== Tmem50a (Transmembrane protein 50A), Mus musculus ==

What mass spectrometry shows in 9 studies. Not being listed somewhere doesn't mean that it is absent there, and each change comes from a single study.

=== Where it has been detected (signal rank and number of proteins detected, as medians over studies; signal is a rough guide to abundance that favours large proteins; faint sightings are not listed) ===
- splenic red pulp macrophages	no. 1800 of 6400 (1 study)
- cultured microglia	no. 2800 of 7000 (1 study)
- IMG microglial cells	no. 3400 of 7300 (1 study)
- peritoneal macrophages	no. 4000 of 6800 (1 study)
- BV-2 cells	no. 5400 of 8100 (1 study)

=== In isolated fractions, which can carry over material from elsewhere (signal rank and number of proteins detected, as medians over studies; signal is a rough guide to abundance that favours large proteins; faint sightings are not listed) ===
- testis, extracellular vesicles	no. 130 of 500 (1 study)

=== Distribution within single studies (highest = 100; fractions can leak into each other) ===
- cultured microglia 100, BV-2 cells 17, microglia 10

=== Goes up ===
- activated vs naive, in primary B cells from mouse lymph nodes: quantified only in Activated control (n=3)
- CD3/CD28 activation for 24 h vs non-stimulated, empty vector, in primary CD4+ T cells from mice transduced with an empty vector: 2x (n=4)
- CD3/CD28 activation for 48 h vs non-stimulated, empty vector, in primary CD4+ T cells from mice transduced with an empty vector: 2.6x (n=4)
- CYLD-deficient vs wild-type, day 4 of reprogramming, in mouse embryonic fibroblasts and early iPSC colonies during reprogramming with Yamanaka factors: 1.6x (n=3)
- IgE and IL-4 vs untreated, in cultured primary mouse mast cells: 1.8x (n=4)
- IL-4 and IL-33 vs untreated, in cultured primary mouse mast cells: 2.1x (n=4)
- IgE, IL-4 and IL-33 vs untreated, in cultured primary mouse mast cells: 2.2x (n=4)

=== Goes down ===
- FOXK1 overexpression vs empty vector, both activated with CD3/CD28 for 48 h, in primary CD4+ T cells from mice transduced with a Foxk1 vector vs primary CD4+ T cells from mice transduced with an empty vector: 1.5x (n=4)
- day 3 vs day 0 of reprogramming, CYLD-deficient, in mouse embryonic fibroblasts and early iPSC colonies during reprogramming with Yamanaka factors: 1.9x (n=3)

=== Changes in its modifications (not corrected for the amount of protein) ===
- S2 phosphorylation (Q9CXL1): dexamethasone vs untreated, both insulin-stimulated, in mouse 3T3-L1 adipocytes differentiated in culture: 2.7x lower (n=4)
- S2 phosphorylation (Q9CXL1): antimycin A vs untreated, both insulin-stimulated, in mouse 3T3-L1 adipocytes differentiated in culture: 2x higher (n=4)
- S2 phosphorylation (Q9CXL1): dexamethasone vs untreated, both unstimulated, in mouse 3T3-L1 adipocytes differentiated in culture: 2.9x lower (n=4)